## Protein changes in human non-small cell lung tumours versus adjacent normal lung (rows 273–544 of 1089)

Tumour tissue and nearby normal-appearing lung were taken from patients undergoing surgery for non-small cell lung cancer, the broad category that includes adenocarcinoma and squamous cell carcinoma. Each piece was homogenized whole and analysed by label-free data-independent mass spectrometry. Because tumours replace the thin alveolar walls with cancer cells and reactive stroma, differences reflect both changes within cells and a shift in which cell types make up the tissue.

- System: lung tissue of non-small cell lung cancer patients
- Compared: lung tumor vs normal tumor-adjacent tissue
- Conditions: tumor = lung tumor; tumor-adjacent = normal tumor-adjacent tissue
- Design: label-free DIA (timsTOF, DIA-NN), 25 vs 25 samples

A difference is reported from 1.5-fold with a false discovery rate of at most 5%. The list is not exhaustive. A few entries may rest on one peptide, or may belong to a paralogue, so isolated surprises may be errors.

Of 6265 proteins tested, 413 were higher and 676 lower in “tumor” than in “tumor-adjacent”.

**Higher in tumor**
MGAT2 (Alpha-1,6-mannosyl-glycoprotein 2-beta-N-acetylglucosaminyltransferase) [Q10469]: 1.9-fold; RAI1 (Retinoic acid-induced protein 1) [Q7Z5J4]: 1.9-fold; MBNL1 (Muscleblind-like protein 1) [Q9NR56]: 1.9-fold; CLEC5A (C-type lectin domain family 5 member A) [Q9NY25]: 1.9-fold; BASP1 (Brain acid soluble protein 1) [P80723]: 1.9-fold; BET1 (BET1 homolog) [O15155]: 1.9-fold; UAP1 (UDP-N-acetylhexosamine pyrophosphorylase) [Q16222]: 1.9-fold; CDK7 (Cyclin-dependent kinase 7) [P50613]: 1.9-fold; PCNA (Proliferating cell nuclear antigen) [P12004]: 1.9-fold; SH3PXD2B (SH3 and PX domain-containing protein 2B) [A1X283]: 1.9-fold; PC (Pyruvate carboxylase, mitochondrial) [P11498]: 1.9-fold; POLR1F (DNA-directed RNA polymerase I subunit RPA43) [Q3B726]: 1.9-fold; DCTPP1 (dCTP pyrophosphatase 1) [Q9H773]: 1.9-fold; POLR2H (DNA-directed RNA polymerases I, II, and III subunit RPABC3) [P52434]: 1.9-fold; FCGR1A (High affinity immunoglobulin gamma Fc receptor I) [P12314]: 1.9-fold; VCAN (Versican core protein) [P13611]: 1.9-fold; NOC2L (Nucleolar complex protein 2 homolog) [Q9Y3T9]: 1.8-fold.
ALDH1A3 (Retinaldehyde dehydrogenase 3) [P47895]: 1.8-fold; ANGPTL2 (Angiopoietin-related protein 2) [Q9UKU9]: 1.8-fold; SDF4 (45 kDa calcium-binding protein) [Q9BRK5]: 1.8-fold; ESRP1/ESRP2 (Epithelial splicing regulatory protein 1) [Q6NXG1]: 1.8-fold; IPO4 (Importin-4) [Q8TEX9]: 1.8-fold; TAF6 (Transcription initiation factor TFIID subunit 6) [P49848]: 1.8-fold; RUNX1 (Runt-related transcription factor 1) [Q01196]: 1.8-fold; COPZ2 (Coatomer subunit zeta-2) [Q9P299]: 1.8-fold; SLC25A10 (Mitochondrial dicarboxylate carrier) [Q9UBX3]: 1.8-fold; SLC1A4 (Neutral amino acid transporter A) [P43007]: 1.8-fold; HM13 (Signal peptide peptidase) [Q8TCT9]: 1.8-fold; GOLM1 (Golgi membrane protein 1) [Q8NBJ4]: 1.8-fold; SDF2L1 (Stromal cell-derived factor 2-like protein 1) [Q9HCN8]: 1.8-fold; BZW2 (eIF5-mimic protein 1) [Q9Y6E2]: 1.8-fold; SERPINH1 (Serpin H1) [P50454]: 1.8-fold; SHMT2 (Serine hydroxymethyltransferase, mitochondrial) [P34897]: 1.8-fold; LRWD1 (Leucine-rich repeat and WD repeat-containing protein 1) [Q9UFC0]: 1.8-fold.
BCCIP (BRCA2 and CDKN1A-interacting protein) [Q9P287]: 1.8-fold; RFC4 (Replication factor C subunit 4) [P35249]: 1.8-fold; NSA2 (Ribosome biogenesis protein NSA2 homolog) [O95478]: 1.8-fold; GAMT (Guanidinoacetate N-methyltransferase) [Q14353]: 1.8-fold; NOMO3/NOMO2 (BOS complex subunit NOMO3) [P69849]: 1.8-fold; KDELR1/KDELR2 (ER lumen protein-retaining receptor 1) [P24390]: 1.8-fold; ACOT7 (Cytosolic acyl coenzyme A thioester hydrolase) [O00154]: 1.8-fold; GFPT1 (Glutamine--fructose-6-phosphate aminotransferase [isomerizing] 1) [Q06210]: 1.8-fold; COL8A1 (Collagen alpha-1(VIII) chain) [P27658]: 1.8-fold; TMEM165 (Putative divalent cation/proton antiporter TMEM165) [Q9HC07]: 1.8-fold; BYSL (Bystin) [Q13895]: 1.8-fold; HYPK (Huntingtin-interacting protein K) [Q9NX55]: 1.8-fold; FAM3C (Protein FAM3C) [Q92520]: 1.8-fold; BOP1 (Ribosome biogenesis protein BOP1) [Q14137]: 1.8-fold; NDC1 (Nucleoporin NDC1) [Q9BTX1]: 1.8-fold; GALNT2 (Polypeptide N-acetylgalactosaminyltransferase 2) [Q10471]: 1.8-fold; RNGTT (mRNA-capping enzyme) [O60942]: 1.8-fold.
POLR1G (DNA-directed RNA polymerase I subunit RPA34) [O15446]: 1.8-fold; PAK1IP1 (p21-activated protein kinase-interacting protein 1) [Q9NWT1]: 1.8-fold; MSTO1 (Protein misato homolog 1) [Q9BUK6]: 1.8-fold; GNE (Bifunctional UDP-N-acetylglucosamine 2-epimerase/N-acetylmannosamine kinase) [Q9Y223]: 1.8-fold; HSPA14 (Heat shock 70 kDa protein 14) [Q0VDF9]: 1.8-fold; PDIA4 (Protein disulfide-isomerase A4) [P13667]: 1.8-fold; AK4 (Adenylate kinase 4, mitochondrial) [P27144]: 1.8-fold; UGDH (UDP-glucose 6-dehydrogenase) [O60701]: 1.8-fold; TTC4 (Tetratricopeptide repeat protein 4) [O95801]: 1.8-fold; UBE2J1 (Ubiquitin-conjugating enzyme E2 J1) [Q9Y385]: 1.8-fold; SLC35B2 (Adenosine 3'-phospho 5'-phosphosulfate transporter 1) [Q8TB61]: 1.7-fold; MORF4L2/MORF4L1 (Mortality factor 4-like protein 2) [Q15014]: 1.7-fold; TRAM2 (Translocating chain-associated membrane protein 2) [Q15035]: 1.7-fold; SEC61B (Protein transport protein Sec61 subunit beta) [P60468]: 1.7-fold; TRIM2 (Tripartite motif-containing protein 2) [Q9C040]: 1.7-fold; NLN (Neurolysin, mitochondrial) [Q9BYT8]: 1.7-fold; DEPTOR (DEP domain-containing mTOR-interacting protein) [Q8TB45]: 1.7-fold.
TPBG (Trophoblast glycoprotein) [Q13641]: 1.7-fold; ERGIC3 (Endoplasmic reticulum-Golgi intermediate compartment protein 3) [Q9Y282]: 1.7-fold; NOP2 (28S rRNA (cytosine(4447)-C(5))-methyltransferase) [P46087]: 1.7-fold; NSUN2 (RNA cytosine C(5)-methyltransferase NSUN2) [Q08J23]: 1.7-fold; SELENOM (Selenoprotein M) [Q8WWX9]: 1.7-fold; WDR43 (WD repeat-containing protein 43) [Q15061]: 1.7-fold; KIF21A (Kinesin-like protein KIF21A) [Q7Z4S6]: 1.7-fold; RGPD3/RGPD4 (RanBP2-like and GRIP domain-containing protein 3) [A6NKT7]: 1.7-fold; WDR12 (Ribosome biogenesis protein WDR12) [Q9GZL7]: 1.7-fold; RFC2 (Replication factor C subunit 2) [P35250]: 1.7-fold; DDX21 (Nucleolar RNA helicase 2) [Q9NR30]: 1.7-fold; CTH (Cystathionine gamma-lyase) [P32929]: 1.7-fold; FUT8 (Alpha-(1,6)-fucosyltransferase) [Q9BYC5]: 1.7-fold; LSM12 (Protein LSM12) [Q3MHD2]: 1.7-fold; QSOX2 (Sulfhydryl oxidase 2) [Q6ZRP7]: 1.7-fold; FTSJ3 (pre-rRNA 2'-O-ribose RNA methyltransferase FTSJ3) [Q8IY81]: 1.7-fold; IFITM3 (Interferon-induced transmembrane protein 3) [Q01628]: 1.7-fold.
RFC5 (Replication factor C subunit 5) [P40937]: 1.7-fold; FHL3 (Four and a half LIM domains protein 3) [Q13643]: 1.7-fold; NAA16/NAA15 (N-alpha-acetyltransferase 16, NatA auxiliary subunit) [Q6N069]: 1.7-fold; PDK1 ([Pyruvate dehydrogenase (acetyl-transferring)] kinase isozyme 1, mitochondrial) [Q15118]: 1.7-fold; MRTO4 (mRNA turnover protein 4 homolog) [Q9UKD2]: 1.7-fold; PMM2 (Phosphomannomutase 2) [O15305]: 1.7-fold; CANT1 (Soluble calcium-activated nucleotidase 1) [Q8WVQ1]: 1.7-fold; CPD (Carboxypeptidase D) [O75976]: 1.7-fold; PLTP (Phospholipid transfer protein) [P55058]: 1.7-fold; DRG1 (Developmentally-regulated GTP-binding protein 1) [Q9Y295]: 1.7-fold; FAM98A (Protein FAM98A) [Q8NCA5]: 1.7-fold; GALNT1 (Polypeptide N-acetylgalactosaminyltransferase 1) [Q10472]: 1.7-fold; ARFGAP3 (ADP-ribosylation factor GTPase-activating protein 3) [Q9NP61]: 1.7-fold; KIDINS220 (Kinase D-interacting substrate of 220 kDa) [Q9ULH0]: 1.7-fold; FAM118A (Protein FAM118A) [Q9NWS6]: 1.7-fold; CLSTN1 (Calsyntenin-1) [O94985]: 1.7-fold; NEU1 (Sialidase-1) [Q99519]: 1.7-fold.
UBL7 (Ubiquitin-like protein 7) [Q96S82]: 1.7-fold; CSTF2T (Cleavage stimulation factor subunit 2 tau variant) [Q9H0L4]: 1.7-fold; LGMN (Legumain) [Q99538]: 1.7-fold; STK39 (STE20/SPS1-related proline-alanine-rich protein kinase) [Q9UEW8]: 1.7-fold; CELF1 (CUGBP Elav-like family member 1) [Q92879]: 1.7-fold; PSME3 (Proteasome activator complex subunit 3) [P61289]: 1.7-fold; TPD52 (Tumor protein D52) [P55327]: 1.7-fold; FADS2 (Acyl-CoA 6-desaturase) [O95864]: 1.7-fold; PES1 (Pescadillo homolog) [O00541]: 1.7-fold; SEC24A (Protein transport protein Sec24A) [O95486]: 1.7-fold; MSI1/MSI2 (RNA-binding protein Musashi homolog 1) [O43347]: 1.7-fold; GLUL (Glutamine synthetase) [P15104]: 1.7-fold; SRPRB (Signal recognition particle receptor subunit beta) [Q9Y5M8]: 1.7-fold; SRM (Spermidine synthase) [P19623]: 1.7-fold; IMP4 (U3 small nucleolar ribonucleoprotein protein IMP4) [Q96G21]: 1.7-fold; FAM91A1 (Protein FAM91A1) [Q658Y4]: 1.7-fold; PHF6 (PHD finger protein 6) [Q8IWS0]: 1.7-fold.
HSF1 (Heat shock factor protein 1) [Q00613]: 1.6-fold; DEF6 (Differentially expressed in FDCP 6 homolog) [Q9H4E7]: 1.6-fold; WDR3 (WD repeat-containing protein 3) [Q9UNX4]: 1.6-fold; TMEM214 (Transmembrane protein 214) [Q6NUQ4]: 1.6-fold; LENG8 (Leukocyte receptor cluster member 8) [Q96PV6]: 1.6-fold; SGPL1 (Sphingosine-1-phosphate lyase 1) [O95470]: 1.6-fold; CKAP4 (Cytoskeleton-associated protein 4) [Q07065]: 1.6-fold; SLC67A1 (Solute carrier family 67 member A1) [Q96BI1]: 1.6-fold; EGLN1 (Egl nine homolog 1) [Q9GZT9]: 1.6-fold; VRK2 (Serine/threonine-protein kinase VRK2) [Q86Y07]: 1.6-fold; LDHA (L-lactate dehydrogenase A chain) [P00338]: 1.6-fold; ALG3 (Dol-P-Man:Man(5)GlcNAc(2)-PP-Dol alpha-1,3-mannosyltransferase) [Q92685]: 1.6-fold; RRP1 (Ribosomal RNA processing protein 1 homolog A) [P56182]: 1.6-fold; IKBIP (Inhibitor of nuclear factor kappa-B kinase-interacting protein) [Q70UQ0]: 1.6-fold; YTHDF2 (YTH domain-containing family protein 2) [Q9Y5A9]: 1.6-fold; NHSL3 (NHS-like protein 3) [Q9P206]: 1.6-fold; SSR4 (Translocon-associated protein subunit delta) [P51571]: 1.6-fold.

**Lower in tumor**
TMOD1 (Tropomodulin-1) [P28289]: 2.9-fold; SEMA3B (Semaphorin-3B) [Q13214]: 2.9-fold; DNAJB9 (DnaJ homolog subfamily B member 9) [Q9UBS3]: 2.9-fold; ADIPOQ (Adiponectin) [Q15848]: 2.9-fold; MTARC2 (Mitochondrial amidoxime reducing component 2) [Q969Z3]: 2.9-fold; OLFML3 (Olfactomedin-like protein 3) [Q9NRN5]: 2.9-fold; RHOF (Rho-related GTP-binding protein RhoF) [Q9HBH0]: 2.9-fold; AGRN (Agrin) [O00468]: 2.8-fold; GNAI1 (Guanine nucleotide-binding protein G(i) subunit alpha-1) [P63096]: 2.8-fold; SLC44A2 (Choline transporter-like protein 2) [Q8IWA5]: 2.8-fold; SOD3 (Extracellular superoxide dismutase [Cu-Zn]) [P08294]: 2.8-fold; PALS1 (Protein PALS1) [Q8N3R9]: 2.8-fold; PLLP (Plasmolipin) [Q9Y342]: 2.8-fold; GPD1L (Glycerol-3-phosphate dehydrogenase 1-like protein) [Q8N335]: 2.8-fold; CD59 (CD59 glycoprotein) [P13987]: 2.8-fold; RRAS2 (Ras-related protein R-Ras2) [P62070]: 2.8-fold; PDLIM2 (PDZ and LIM domain protein 2) [Q96JY6]: 2.8-fold; CSPG4 (Chondroitin sulfate proteoglycan 4) [Q6UVK1]: 2.8-fold; CD5L (CD5 antigen-like) [O43866]: 2.8-fold; EML1 (Echinoderm microtubule-associated protein-like 1) [O00423]: 2.8-fold; SULT1A3/SULT1A4 (Sulfotransferase 1A3) [P0DMM9]: 2.8-fold; ARHGEF15 (Rho guanine nucleotide exchange factor 15) [O94989]: 2.8-fold; NEBL (Nebulette) [O76041]: 2.8-fold; SULT1A1 (Sulfotransferase 1A1) [P50225]: 2.8-fold.
MCAM (Cell surface glycoprotein MUC18) [P43121]: 2.8-fold; SPTBN1 (Spectrin beta chain, non-erythrocytic 1) [Q01082]: 2.8-fold; ACSS3 (Acyl-CoA synthetase short-chain family member 3, mitochondrial) [Q9H6R3]: 2.7-fold; VWF (von Willebrand factor) [P04275]: 2.7-fold; ALAD (Delta-aminolevulinic acid dehydratase) [P13716]: 2.7-fold; ADD2 (Beta-adducin) [P35612]: 2.7-fold; RGN (Regucalcin) [Q15493]: 2.7-fold; MAOB (Amine oxidase [flavin-containing] B) [P27338]: 2.7-fold; LIMS3/LIMS4 (LIM and senescent cell antigen-like-containing domain protein 3) [P0CW19]: 2.7-fold; RGCC (Regulator of cell cycle RGCC) [Q9H4X1]: 2.7-fold; TINAGL1 (Tubulointerstitial nephritis antigen-like) [Q9GZM7]: 2.7-fold; NTN4 (Netrin-4) [Q9HB63]: 2.7-fold; SYNM (Synemin) [O15061]: 2.7-fold; HOPX (Homeodomain-only protein) [Q9BPY8]: 2.7-fold; EPB41 (Protein 4.1) [P11171]: 2.7-fold; SPTAN1 (Spectrin alpha chain, non-erythrocytic 1) [Q13813]: 2.7-fold; PALM (Paralemmin-1) [O75781]: 2.7-fold; HBA1 (Hemoglobin subunit alpha) [P69905]: 2.7-fold; ACVRL1 (Activin receptor type-1-like) [P37023]: 2.7-fold; NES (Nestin) [P48681]: 2.7-fold; EPB41L2 (Band 4.1-like protein 2) [O43491]: 2.7-fold; HSD17B6 (17-beta-hydroxysteroid dehydrogenase type 6) [O14756]: 2.7-fold; PTPRG (Receptor-type tyrosine-protein phosphatase gamma) [P23470]: 2.7-fold; HPGD (15-hydroxyprostaglandin dehydrogenase [NAD(+)]) [P15428]: 2.7-fold.
A2M (Alpha-2-macroglobulin) [P01023]: 2.7-fold; DAG1 (Dystroglycan 1) [Q14118]: 2.6-fold; UTRN (Utrophin) [P46939]: 2.6-fold; HBB (Hemoglobin subunit beta) [P68871]: 2.6-fold; RDX (Radixin) [P35241]: 2.6-fold; SHANK3 (SH3 and multiple ankyrin repeat domains protein 3) [Q9BYB0]: 2.6-fold; SPARCL1 (SPARC-like protein 1) [Q14515]: 2.6-fold; S100A10 (Protein S100-A10) [P60903]: 2.6-fold; EHD4 (EH domain-containing protein 4) [Q9H223]: 2.6-fold; SORBS3 (Vinexin) [O60504]: 2.6-fold; DMTN (Dematin) [Q08495]: 2.6-fold; CD81 (CD81 antigen) [P60033]: 2.6-fold; TNS2/TNS3/TNS1 (Tensin-2) [Q63HR2]: 2.6-fold; NID1 (Nidogen-1) [P14543]: 2.6-fold; CYBRD1 (Plasma membrane ascorbate-dependent reductase CYBRD1) [Q53TN4]: 2.6-fold; COL6A2 (Collagen alpha-2(VI) chain) [P12110]: 2.6-fold; LSAMP (Limbic system-associated membrane protein) [Q13449]: 2.6-fold; PRF1 (Perforin-1) [P14222]: 2.6-fold; CD151 (CD151 antigen) [P48509]: 2.6-fold; SNCA (Alpha-synuclein) [P37840]: 2.6-fold; COL6A1 (Collagen alpha-1(VI) chain) [P12109]: 2.6-fold; HP/HPR (Haptoglobin) [P00738]: 2.5-fold; GIMAP8 (GTPase IMAP family member 8) [Q8ND71]: 2.5-fold; RHCE/RHD (Blood group Rh(CE) polypeptide) [P18577]: 2.5-fold.
CXCL17 (C-X-C motif chemokine 17) [Q6UXB2]: 2.5-fold; AHNAK (Neuroblast differentiation-associated protein AHNAK) [Q09666]: 2.5-fold; KANK2 (KN motif and ankyrin repeat domain-containing protein 2) [Q63ZY3]: 2.5-fold; FMO5 (Flavin-containing monooxygenase 5) [P49326]: 2.5-fold; SNTB1 (Beta-1-syntrophin) [Q13884]: 2.5-fold; DPYSL2 (Dihydropyrimidinase-related protein 2) [Q16555]: 2.5-fold; CKB (Creatine kinase B-type) [P12277]: 2.5-fold; GNAQ (Guanine nucleotide-binding protein G(q) subunit alpha) [P50148]: 2.5-fold; CFL2 (Cofilin-2) [Q9Y281]: 2.5-fold; ARRB1 (Beta-arrestin-1) [P49407]: 2.5-fold; PARD6B (Partitioning defective 6 homolog beta) [Q9BYG5]: 2.5-fold; PRDX2 (Peroxiredoxin-2) [P32119]: 2.5-fold; APOC3 (Apolipoprotein C-III) [P02656]: 2.5-fold; CTSH (Pro-cathepsin H) [P09668]: 2.5-fold; ICAM1 (Intercellular adhesion molecule 1) [P05362]: 2.5-fold; PXMP4 (Peroxisomal membrane protein 4) [Q9Y6I8]: 2.5-fold; NEO1 (Neogenin) [Q92859]: 2.5-fold; FHL5 (Four and a half LIM domains protein 5) [Q5TD97]: 2.5-fold; CGNL1 (Cingulin-like protein 1) [Q0VF96]: 2.5-fold; MYO1B (Unconventional myosin-Ib) [O43795]: 2.4-fold; RRAD (GTP-binding protein RAD) [P55042]: 2.4-fold; ECHDC1 (Ethylmalonyl-CoA decarboxylase) [Q9NTX5]: 2.4-fold; MAL2 (Protein MAL2) [Q969L2]: 2.4-fold; ABLIM1 (Actin-binding LIM protein 1) [O14639]: 2.4-fold.
FBLN5 (Fibulin-5) [Q9UBX5]: 2.4-fold; CES1 (Liver carboxylesterase 1) [P23141]: 2.4-fold; GNA14/GNA11/GNAQ (Guanine nucleotide-binding protein subunit alpha-14) [O95837]: 2.4-fold; HSD17B4 (Peroxisomal multifunctional enzyme type 2) [P51659]: 2.4-fold; DPT (Dermatopontin) [Q07507]: 2.4-fold; FBP1 (Fructose-1,6-bisphosphatase 1) [P09467]: 2.4-fold; STOM (Stomatin) [P27105]: 2.4-fold; LAMC1 (Laminin subunit gamma-1) [P11047]: 2.4-fold; GNA11 (Guanine nucleotide-binding protein subunit alpha-11) [P29992]: 2.4-fold; FERMT2 (Fermitin family homolog 2) [Q96AC1]: 2.3-fold; INPP5A (Inositol polyphosphate-5-phosphatase A) [Q14642]: 2.3-fold; CADM1 (Cell adhesion molecule 1) [Q9BY67]: 2.3-fold; STOML3 (Stomatin-like protein 3) [Q8TAV4]: 2.3-fold; NDNF (Protein NDNF) [Q8TB73]: 2.3-fold; DOCK9 (Dedicator of cytokinesis protein 9) [Q9BZ29]: 2.3-fold; CD82 (CD82 antigen) [P27701]: 2.3-fold; DYSF (Dysferlin) [O75923]: 2.3-fold; ICAM2 (Intercellular adhesion molecule 2) [P13598]: 2.3-fold; PRG2 (Bone marrow proteoglycan) [P13727]: 2.3-fold; FGD5 (FYVE, RhoGEF and PH domain-containing protein 5) [Q6ZNL6]: 2.3-fold; APOC2 (Apolipoprotein C-II) [P02655]: 2.3-fold; CD109 (CD109 antigen) [Q6YHK3]: 2.3-fold; PECR (Peroxisomal trans-2-enoyl-CoA reductase) [Q9BY49]: 2.3-fold; CRIP2 (Cysteine-rich protein 2) [P52943]: 2.3-fold.
ADAM10 (Disintegrin and metalloproteinase domain-containing protein 10) [O14672]: 2.3-fold; FAAH (Fatty-acid amide hydrolase 1) [O00519]: 2.3-fold; HPCAL1 (Hippocalcin-like protein 1) [P37235]: 2.3-fold; FGF2 (Fibroblast growth factor 2) [P09038]: 2.3-fold; HBZ/HBA1 (Hemoglobin subunit zeta) [P02008]: 2.3-fold; TGM2 (Protein-glutamine gamma-glutamyltransferase 2) [P21980]: 2.3-fold; SEPTIN10 (Septin-10) [Q9P0V9]: 2.3-fold; SPOCK2 (Testican-2) [Q92563]: 2.3-fold; LIMD1 (LIM domain-containing protein 1) [Q9UGP4]: 2.3-fold; ALDH3B1/ALDH3B2 (Aldehyde dehydrogenase family 3 member B1) [P43353]: 2.3-fold; IL33 (Interleukin-33) [O95760]: 2.3-fold; PLPP3 (Phospholipid phosphatase 3) [O14495]: 2.3-fold; FBXO7 (F-box only protein 7) [Q9Y3I1]: 2.3-fold; CGN (Cingulin) [Q9P2M7]: 2.3-fold; FBP2 (Fructose-1,6-bisphosphatase isozyme 2) [O00757]: 2.3-fold; PAPLN (Papilin) [O95428]: 2.3-fold.